**PADG_07460 – Aspartyl aminopeptidase in Paracoccidioides brasiliensis**

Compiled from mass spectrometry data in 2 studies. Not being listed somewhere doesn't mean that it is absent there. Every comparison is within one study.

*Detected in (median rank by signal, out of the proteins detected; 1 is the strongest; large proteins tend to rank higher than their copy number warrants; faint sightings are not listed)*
- cultured cells [rank 410 of 1800 (1 study)]
- yeast cells [rank 520 of 1200 (1 study)]

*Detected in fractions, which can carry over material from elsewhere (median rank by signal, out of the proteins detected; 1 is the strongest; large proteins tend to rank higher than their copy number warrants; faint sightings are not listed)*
- cultured cells, extracellular vesicles [rank 42 of 660 (1 study)]